SGCB (Beta-sarcoglycan), Gallus gallus

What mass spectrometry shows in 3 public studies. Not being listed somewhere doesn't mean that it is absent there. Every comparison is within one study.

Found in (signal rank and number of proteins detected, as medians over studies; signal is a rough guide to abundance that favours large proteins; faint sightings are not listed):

• breast muscle | rank 340 of 1300 (1 study)

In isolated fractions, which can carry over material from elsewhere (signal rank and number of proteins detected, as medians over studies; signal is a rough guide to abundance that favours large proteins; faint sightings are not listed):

• pectoralis major muscle, sarcoplasmic reticulum | rank 200 of 1700 (1 study)

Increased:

• chondrogenic micromass cultures from chicken embryonic limb bud chondroprogenitor cells; day 15 vs day 1 of chondrogenic culture: 4.1x (n=3)
• chondrogenic micromass cultures from chicken embryonic limb bud chondroprogenitor cells; day 6 vs day 1 of chondrogenic culture: 2.6x (n=3)